**NCU02256 (Exosome complex exonuclease Rrp6) in Neurospora crassa**

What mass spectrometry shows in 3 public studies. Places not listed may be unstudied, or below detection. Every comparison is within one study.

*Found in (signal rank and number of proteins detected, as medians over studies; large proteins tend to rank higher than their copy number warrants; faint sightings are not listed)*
• conidia — no. 1600 of 3600 (1 study)
• cultured cells — no. 1600 of 3200 (2 studies, 1200 to 2100)
• mycelium — no. 2500 of 3600 (1 study)